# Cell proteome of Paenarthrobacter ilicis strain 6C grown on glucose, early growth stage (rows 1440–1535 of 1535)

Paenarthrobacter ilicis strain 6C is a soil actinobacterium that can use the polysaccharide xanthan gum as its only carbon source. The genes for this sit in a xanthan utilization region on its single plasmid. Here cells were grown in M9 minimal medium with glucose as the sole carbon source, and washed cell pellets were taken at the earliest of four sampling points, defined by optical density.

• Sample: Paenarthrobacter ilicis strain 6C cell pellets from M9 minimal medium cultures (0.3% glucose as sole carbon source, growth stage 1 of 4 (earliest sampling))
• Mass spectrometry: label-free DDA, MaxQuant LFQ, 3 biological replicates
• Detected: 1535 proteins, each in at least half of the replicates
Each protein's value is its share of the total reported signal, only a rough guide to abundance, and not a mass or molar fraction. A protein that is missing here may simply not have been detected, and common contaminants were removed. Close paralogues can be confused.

| rank | gene or accession | name | share (ppm) | found in |
| --- | --- | --- | --- | --- |
| 1440 | chromosome_prot_GMCHHGAN_001467_1433[loc | ParA family protein | 16 | 2/3 |
| 1441 | chromosome_prot_GMCHHGAN_003716_3640[loc | IclR family transcriptional regulator | 16 | 2/3 |
| 1442 | chromosome_prot_GMCHHGAN_000280_270[locu | DeoR/GlpR family DNA-binding transcription regulator | 16 | 2/3 |
| 1443 | chromosome_prot_GMCHHGAN_000188_178[locu | aldo/keto reductase | 16 | 3/3 |
| 1444 | chromosome_prot_GMCHHGAN_002303_2246[loc | DEAD/DEAH box helicase | 16 | 3/3 |
| 1445 | ybaK | Cys-tRNA(Pro) deacylase | 15 | 2/3 |
| 1446 | atpB | F0F1 ATP synthase subunit A | 15 | 2/3 |
| 1447 | chromosome_prot_GMCHHGAN_000518_505[locu | TetR/AcrR family transcriptional regulator | 15 | 3/3 |
| 1448 | chromosome_prot_GMCHHGAN_001892_1849[loc | TrmH family RNA methyltransferase | 15 | 2/3 |
| 1449 | chromosome_prot_GMCHHGAN_002775_2709[loc | TetR/AcrR family transcriptional regulator | 15 | 2/3 |
| 1450 | chromosome_prot_GMCHHGAN_000887_863[locu | FdhF/YdeP family oxidoreductase | 15 | 3/3 |
| 1451 | ftsX | permease-like cell division protein FtsX | 15 | 3/3 |
| 1452 | chromosome_prot_GMCHHGAN_001801_1758[loc | DapH/DapD/GlmU-related protein | 15 | 2/3 |
| 1453 | chromosome_prot_GMCHHGAN_002450_2391[loc | gluconokinase | 15 | 2/3 |
| 1454 | chromosome_prot_GMCHHGAN_002755_2691[loc | hypothetical protein | 15 | 2/3 |
| 1455 | chromosome_prot_GMCHHGAN_000897_873[locu | ABC-F family ATP-binding cassette domain-containing protein | 15 | 3/3 |
| 1456 | ald | alanine dehydrogenase | 15 | 2/3 |
| 1457 | chromosome_prot_GMCHHGAN_003330_3261[loc | LacI family DNA-binding transcriptional regulator | 15 | 3/3 |
| 1458 | chromosome_prot_GMCHHGAN_003022_2955[loc | metallophosphoesterase | 15 | 3/3 |
| 1459 | chromosome_prot_GMCHHGAN_002722_2659[loc | NUDIX domain-containing protein | 15 | 3/3 |
| 1460 | chromosome_prot_GMCHHGAN_002308_2251[loc | NADH:flavin oxidoreductase/NADH oxidase | 15 | 3/3 |
| 1461 | chromosome_prot_GMCHHGAN_001989_1945[loc | hemolysin family protein | 15 | 2/3 |
| 1462 | chromosome_prot_GMCHHGAN_002049_2005[loc | bifunctional (p)ppGpp synthetase/guanosine-3,5-bis(diphosphate) 3-pyrophosphohydrolase | 15 | 3/3 |
| 1463 | chromosome_prot_GMCHHGAN_001996_1952[loc | DUF3097 domain-containing protein | 15 | 2/3 |
| 1464 | chromosome_prot_GMCHHGAN_002824_2757[loc | dihydrofolate reductase family protein | 14 | 3/3 |
| 1465 | chromosome_prot_GMCHHGAN_003471_3396[loc | hypothetical protein | 14 | 3/3 |
| 1466 | chromosome_prot_GMCHHGAN_001983_1939[loc | isoprenyl transferase | 14 | 3/3 |
| 1467 | chromosome_prot_GMCHHGAN_001744_1701[loc | glycoside hydrolase family 1 protein | 14 | 3/3 |
| 1468 | chromosome_prot_GMCHHGAN_000886_862[locu | molybdopterin molybdotransferase MoeA | 14 | 2/3 |
| 1469 | chromosome_prot_GMCHHGAN_002988_2921[loc | methyltransferase | 14 | 2/3 |
| 1470 | chromosome_prot_GMCHHGAN_000587_572[locu | universal stress protein | 14 | 3/3 |
| 1471 | chromosome_prot_GMCHHGAN_003548_3473[loc | 4-hydroxybenzoate 3-monooxygenase | 14 | 3/3 |
| 1472 | chromosome_prot_GMCHHGAN_002625_2563[loc | glutamate--cysteine ligase | 14 | 2/3 |
| 1473 | chromosome_prot_GMCHHGAN_000502_489[locu | DUF6379 domain-containing protein | 14 | 2/3 |
| 1474 | chromosome_prot_GMCHHGAN_003133_3065[loc | hypothetical protein | 13 | 2/3 |
| 1475 | chromosome_prot_GMCHHGAN_000851_827[locu | TetR/AcrR family transcriptional regulator | 13 | 2/3 |
| 1476 | chromosome_prot_GMCHHGAN_002911_2844[loc | tetratricopeptide repeat protein | 13 | 2/3 |
| 1477 | chromosome_prot_GMCHHGAN_002443_2384[loc | hypothetical protein | 13 | 2/3 |
| 1478 | nadB | L-aspartate oxidase | 13 | 2/3 |
| 1479 | pcrA | DNA helicase PcrA | 13 | 3/3 |
| 1480 | chromosome_prot_GMCHHGAN_003221_3153[loc | hypothetical protein | 13 | 2/3 |
| 1481 | chromosome_prot_GMCHHGAN_000921_896[locu | GntR family transcriptional regulator | 13 | 3/3 |
| 1482 | chromosome_prot_GMCHHGAN_000172_162[locu | urease subunit gamma | 13 | 3/3 |
| 1483 | chromosome_prot_GMCHHGAN_002218_2166[loc | lysophospholipid acyltransferase family protein | 13 | 2/3 |
| 1484 | chromosome_prot_GMCHHGAN_002772_2706[loc | glutathionylspermidine synthase family protein | 13 | 2/3 |
| 1485 | chromosome_prot_GMCHHGAN_002715_2652[loc | flavodoxin family protein | 13 | 2/3 |
| 1486 | chromosome_prot_GMCHHGAN_003480_3405[loc | ABC transporter permease | 13 | 2/3 |
| 1487 | chromosome_prot_GMCHHGAN_002984_2917[loc | Ppx/GppA phosphatase family protein | 13 | 2/3 |
| 1488 | chromosome_prot_GMCHHGAN_001807_1764[loc | alpha/beta family hydrolase | 12 | 2/3 |
| 1489 | chromosome_prot_GMCHHGAN_002609_2547[loc | glycerol-3-phosphate dehydrogenase/oxidase | 12 | 3/3 |
| 1490 | hutG | formimidoylglutamase | 12 | 2/3 |
| 1491 | chromosome_prot_GMCHHGAN_001855_1812[loc | RNA polymerase-binding protein RbpA | 12 | 3/3 |
| 1492 | chromosome_prot_GMCHHGAN_001384_1354[loc | methyltransferase | 12 | 2/3 |
| 1493 | chromosome_prot_GMCHHGAN_003325_3256[loc | LacI family DNA-binding transcriptional regulator | 12 | 2/3 |
| 1494 | chromosome_prot_GMCHHGAN_003486_3411[loc | isocitrate lyase/phosphoenolpyruvate mutase family protein | 12 | 3/3 |
| 1495 | chromosome_prot_GMCHHGAN_002932_2865[loc | VOC family protein | 11 | 2/3 |
| 1496 | chromosome_prot_GMCHHGAN_000170_160[locu | D-TA family PLP-dependent enzyme | 11 | 2/3 |
| 1497 | chromosome_prot_GMCHHGAN_003579_3504[loc | HAD family hydrolase | 11 | 3/3 |
| 1498 | chromosome_prot_GMCHHGAN_000465_452[locu | Gfo/Idh/MocA family protein | 11 | 2/3 |
| 1499 | chromosome_prot_GMCHHGAN_001215_1188[loc | DUF58 domain-containing protein | 11 | 3/3 |
| 1500 | chromosome_prot_GMCHHGAN_000369_359[locu | NlpC/P60 family protein | 11 | 2/3 |
| 1501 | chromosome_prot_GMCHHGAN_003604_3529[loc | bifunctional sugar phosphate isomerase/epimerase/4-hydroxyphenylpyruvate dioxygenase family protein | 11 | 2/3 |
| 1502 | chromosome_prot_GMCHHGAN_002439_2380[loc | caspase family protein | 11 | 3/3 |
| 1503 | chromosome_prot_GMCHHGAN_001947_1903[loc | DEAD/DEAH box helicase | 11 | 2/3 |
| 1504 | chromosome_prot_GMCHHGAN_001619_1584[loc | SDR family NAD(P)-dependent oxidoreductase | 11 | 2/3 |
| 1505 | chromosome_prot_GMCHHGAN_001955_1911[loc | peptide deformylase | 11 | 2/3 |
| 1506 | chromosome_prot_GMCHHGAN_001751_1708[loc | response regulator | 11 | 3/3 |
| 1507 | rhaI | L-rhamnose isomerase | 11 | 2/3 |
| 1508 | chromosome_prot_GMCHHGAN_003353_3284[loc | ABC transporter substrate-binding protein | 11 | 2/3 |
| 1509 | chromosome_prot_GMCHHGAN_003732_3656[loc | ABC-F family ATP-binding cassette domain-containing protein | 10 | 2/3 |
| 1510 | chromosome_prot_GMCHHGAN_002768_2702[loc | MOSC domain-containing protein | 10 | 2/3 |
| 1511 | chromosome_prot_GMCHHGAN_000567_552[locu | LysR substrate-binding domain-containing protein | 10 | 2/3 |
| 1512 | chromosome_prot_GMCHHGAN_003077_3009[loc | DUF1992 domain-containing protein | 10 | 2/3 |
| 1513 | chromosome_prot_GMCHHGAN_000363_353[locu | hypothetical protein | 10 | 2/3 |
| 1514 | chromosome_prot_GMCHHGAN_000954_929[locu | zinc-dependent alcohol dehydrogenase | 10 | 3/3 |
| 1515 | chromosome_prot_GMCHHGAN_000893_869[locu | amino acid ABC transporter permease | 10 | 2/3 |
| 1516 | chromosome_prot_GMCHHGAN_003260_3192[loc | GyrI-like domain-containing protein | 9.9 | 2/3 |
| 1517 | chromosome_prot_GMCHHGAN_000220_210[locu | lysine N(6)-hydroxylase/L-ornithine N(5)-oxygenase family protein | 9.7 | 2/3 |
| 1518 | dnaB | replicative DNA helicase | 9.7 | 2/3 |
| 1519 | chromosome_prot_GMCHHGAN_000997_972[locu | ATP-binding protein | 9.6 | 2/3 |
| 1520 | chromosome_prot_GMCHHGAN_001143_1117[loc | AAA family ATPase | 9.5 | 3/3 |
| 1521 | chromosome_prot_GMCHHGAN_000189_179[locu | aldo/keto reductase | 9.4 | 2/3 |
| 1522 | chromosome_prot_GMCHHGAN_003572_3497[loc | substrate-binding domain-containing protein | 8.2 | 3/3 |
| 1523 | chromosome_prot_GMCHHGAN_000100_97[locus | hypothetical protein | 8 | 2/3 |
| 1524 | aceB | malate synthase A | 7.1 | 3/3 |
| 1525 | chromosome_prot_GMCHHGAN_003090_3022[loc | hypothetical protein | 7 | 2/3 |
| 1526 | chromosome_prot_GMCHHGAN_003210_3142[loc | LacI family DNA-binding transcriptional regulator | 7 | 2/3 |
| 1527 | cls | cardiolipin synthase | 6.9 | 2/3 |
| 1528 | chromosome_prot_GMCHHGAN_000059_56[locus | GTP pyrophosphokinase family protein | 6.7 | 2/3 |
| 1529 | chromosome_prot_GMCHHGAN_001614_1579[loc | 3-hydroxyacyl-CoA dehydrogenase NAD-binding domain-containing protein | 6.1 | 2/3 |
| 1530 | chromosome_prot_GMCHHGAN_003415_3340[loc | ATP-binding protein | 6 | 2/3 |
| 1531 | chromosome_prot_GMCHHGAN_002210_2158[loc | spermidine synthase | 5.9 | 2/3 |
| 1532 | chromosome_prot_GMCHHGAN_002413_2354[loc | NAD-glutamate dehydrogenase | 4.5 | 3/3 |
| 1533 | chromosome_prot_GMCHHGAN_002886_2819[loc | nucleotidyltransferase family protein | 4.1 | 2/3 |
| 1534 | chromosome_prot_GMCHHGAN_003584_3509[loc | hypothetical protein | 2.8 | 2/3 |
| 1535 | ggt | gamma-glutamyltransferase | 0.43 | 2/3 |